Phenylalanine–tyrosine pathway metabolites in 24-hour urine from adults with alkaptonuria (negative ion mode)

Alkaptonuria is an inherited deficiency of homogentisate 1,2-dioxygenase, so homogentisic acid (HGA) from phenylalanine and tyrosine breakdown builds up and is excreted in urine. Nitisinone blocks 4-hydroxyphenylpyruvate dioxygenase, the step before HGA, which lowers HGA but raises tyrosine and other upstream metabolites. Acid-preserved 24-hour urine came from patients in a randomised trial who received daily oral nitisinone or no treatment, sampled before treatment and after two and four years. The data were searched only for known phenylalanine–tyrosine metabolites and their predicted phase 1 and phase 2 biotransformation products.

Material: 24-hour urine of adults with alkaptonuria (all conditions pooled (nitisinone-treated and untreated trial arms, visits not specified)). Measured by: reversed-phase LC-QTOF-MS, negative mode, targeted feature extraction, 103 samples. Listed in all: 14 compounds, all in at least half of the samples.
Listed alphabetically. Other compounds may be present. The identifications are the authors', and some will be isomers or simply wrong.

- Acetylhomogentisic acid
- Homogentisic acid
- Homogentisic acid sulfate
- Hydroxyphenyllactic acid
- Hydroxyphenyllactic acid glycine
- Hydroxyphenyllactic acid sulfate
- Hydroxyphenylpyruvic acid
- Hydroxyphenylpyruvic acid sulfate
- N-Acetyltyrosine
- O-Methylphenylalanine
- Phenylalanine N-acetylcysteine
- Phenyllactic acid
- Tyrosine
- Tyrosine sulfate

This is a targeted panel of phenylalanine–tyrosine pathway compounds, not a survey of everything in urine. Besides the parent metabolites, it includes conjugates such as sulfates, a glycine conjugate, acetyl derivatives and an N-acetylcysteine adduct, which fits detoxification routes that raise water solubility for excretion. Samples from treated and untreated patients and from all visits are combined, and nitisinone shifts these compounds strongly in opposite directions around HGA.